PP_1792, Glycosyl transferase, group 2 family protein, Pseudomonas putida [Q88LY4]

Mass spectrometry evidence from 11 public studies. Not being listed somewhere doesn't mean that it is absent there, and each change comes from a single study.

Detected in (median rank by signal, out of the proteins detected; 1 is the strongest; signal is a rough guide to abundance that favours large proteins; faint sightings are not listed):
cultured cells	#740 of 2000 (10 studies, middle half 580 to 940)

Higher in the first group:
p-coumarate added to D-alanine and L-malate vs D-alanine and L-malate alone [engineered Pseudomonas putida KT2440 strain grown in M9 minimal medium]: 2.6-fold (n=3)
0.5 uM PQQ vs DMSO, start-phase culture [Pseudomonas putida KT2440 cells]: 1.9-fold (n=4)
50 uM PQQ vs DMSO, start-phase culture [Pseudomonas putida KT2440 cells]: 2.6-fold (n=4)

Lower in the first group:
L-malate added to D-alanine vs D-alanine alone [engineered Pseudomonas putida KT2440 strain grown in M9 minimal medium]: 2.7-fold (n=3)
isoprenol vs no isoprenol [Pseudomonas putida KT2440 strain HGL0638 cultured in M9 glucose medium]: 2.6-fold (n=3)
evolved strain LSM1 vs parental strain JE3692, both in glucose minimal medium [cells of engineered Pseudomonas putida KT2440 strains]: 1.7-fold (n=4)
evolved strain LSM1 vs parental strain JE3692, both in high sugar mixture medium [cells of engineered Pseudomonas putida KT2440 strains]: 2.1-fold (n=4)
high sugar mixture vs glucose minimal medium, evolved strain LSM1 [cells of engineered Pseudomonas putida KT2440 strains]: 1.6-fold (n=4)
24 h vs 8 h in deepwell plates [Pseudomonas putida KT2440 engineered strain 2595]: quantified only in deepwell 8 h (n=3)
48 h vs 8 h in deepwell plates [Pseudomonas putida KT2440 engineered strain 2595]: quantified only in deepwell 8 h (n=3)
24 h vs 8 h in tubes [Pseudomonas putida KT2440 engineered strain 2595]: 52-fold (n=3)
48 h vs 8 h in tubes [Pseudomonas putida KT2440 engineered strain 2595]: quantified only in tube 8 h (n=3)
acetate-evolved clone vs parental strain, both grown in 100 mM acetate [genome-reduced Pseudomonas putida KT2440 SEM1.4 cells grown on acetate minimal medium]: 7-fold (n=4)
gacA E197K and fabB L77P double mutant vs parental strain, both grown in 100 mM acetate [genome-reduced Pseudomonas putida KT2440 SEM1.4 cells grown on acetate minimal medium]: 4.4-fold (n=4)

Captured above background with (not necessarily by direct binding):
PQQ2 probe vs native PQQ [Pseudomonas putida KT2440 cells labeled in situ and enriched on streptavidin]: 2.3-fold (n=4)
PQQ4 probe vs native PQQ [Pseudomonas putida KT2440 cells labeled in situ and enriched on streptavidin]: 2.4-fold (n=4)